17.1 kDa class II heat shock protein (LOC107953900) in Gossypium hirsutum [A0A1U8P147]

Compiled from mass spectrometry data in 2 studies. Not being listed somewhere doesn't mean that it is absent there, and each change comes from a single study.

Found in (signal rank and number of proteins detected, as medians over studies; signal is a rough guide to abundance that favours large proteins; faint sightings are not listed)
pollen, binucleate microspore stage — no. 370 of 4500 (1 study)
pollen — no. 300 of 810 (1 study)
pollen, tetrad stage — no. 1000 of 4400 (1 study)
pollen, uninucleate microspore stage — no. 1600 of 4400 (1 study)